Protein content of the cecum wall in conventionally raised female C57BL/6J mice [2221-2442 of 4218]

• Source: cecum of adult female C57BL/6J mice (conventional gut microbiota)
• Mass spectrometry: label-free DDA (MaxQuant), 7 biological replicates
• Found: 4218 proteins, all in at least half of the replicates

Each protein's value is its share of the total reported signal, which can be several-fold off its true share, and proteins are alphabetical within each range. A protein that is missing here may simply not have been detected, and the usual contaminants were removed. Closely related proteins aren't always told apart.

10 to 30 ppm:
• Aarsd1
• Abcg2
• Acad10
• Acsf3
• Acsm3
• Actg2
• Adamdec1
• Akap8
• Amdhd2
• Arfgef1
• Arhgef7
• Arsa
• Aspscr1
• Atp13a1
• Aup1
• Bax
• Bcas2
• Bclaf1
• Cask
• Cbx1
• Ccdc22
• Cdk1
• Cdk5
• Cdk5rap3
• Cdkn1b
• Celf1
• Chtop
• Col5a1
• Comtd1
• Cops8
• Coq3
• Ctbp2
• Ctps1
• Ctsl
• Cul1
• Cul4b
• Czib
• Dab2
• Dad1
• Dcun1d1
• Ddx46
• Denr
• Dhfr
• Dhrs7
• Dnaja3
• Drg1
• Dynll1
• Ebp
• Eif4ebp2
• Emc2
• Engase
• Eno3
• Epn1
• Eps15l1
• Eps8
• Erlin1
• Fahd2a
• Fam107b
• Fam114a2
• Fam136a
• Fam3b
• Fam98b
• Fnbp1
• Fuca1
• Fut2
• Fxr1
• Gaa
• Gatad2a
• Gatad2b
• Gbe1
• Gcc2
• Ggact
• Ggt5
• Glyr1
• Gnpda1
• Gphn
• H2-T3
• Herc4
• Hm13
• Hpgd
• Hspa12a
• Hspb7
• Ifit1
• Igfbp7
• Igkv6-17
• Irgm1
• Isg15
• Itga2
• Kpna4
• Kpna6
• Lamtor3
• Lrrfip2
• Lsm2
• Lsm3
• Lsm5
• Lsm8
• Luc7l3
• Macf1
• Macrod1
• Magohb/Magoh
• Man2b1
• Map6
• Map7
• Mapt
• Mbp
• Mcm3
• Mcm5
• Mical1
• Micu1
• Mix23
• Mki67
• Mrpl1
• Mrpl22
• Mrpl23
• Mrpl28
• Mrpl38
• Mrps27
• Mrps30
• Mrps7
• Mrps9
• Myadm
• Mzb1
• Nae1
• Nagk
• Napg
• Ncln
• Ndrg3
• Ndufaf2
• Nedd8
• Neu1
• Nfs1
• Nhp2
• Nploc4
• Numb
• P01645 (Ig kappa chain V-V region HP 93G7)
• P01843 (Ig lambda-1 chain C region)
• P03987 (Ig gamma-3 chain C region)
• Pak1
• Pakap
• Pcsk1n
• Pdcd10
• Pdcd5
• Pde12
• Pdlim2
• Pfdn6
• Pfkm
• Pglyrp1
• Pigs
• Pin1
• Plekho2
• Polr2b
• Ppil1
• Ppm1b
• Prkaa2
• Prkab1
• Prkag1
• Prkar2b
• Prmt5
• Prpf40a
• Prps2
• Pycr2
• Rab11fip1
• Rbx1
• Renbp
• Rer1
• Rgs10
• Rhot2
• Rnf213
• Sart1
• Sart3
• Scamp2
• Sec24a
• Selenof
• Sephs1
• Sf3b5
• Sf3b6
• Sh3glb1
• Skic8
• Slc1a5
• Slc25a22
• Slc3a2
• Slc44a4
• Smad4
• Smarce1
• Snap29
• Snx4
• Sparcl1
• Spen
• Sppl2a
• Sra1
• Srprb
• Stxbp1
• Sult2b1
• Sumo1
• Sumo2
• Supt5h
• Surf1
• Surf4
• Syn2
• Taok3
• Tbcd
• Tbl1x
• Tiprl
• Tmed4
• Tmem11
• Tmlhe
• Tmx1
• Tnpo3
• Tom1l2
• Trip10
• Tsc22d1
• Tspo
• Txnrd2
• Ufc1
• Upp1
• Usp39
• Usp4
• Usp47
• Vwa1
• Vwf
• Zc3h15
• Zc3hav1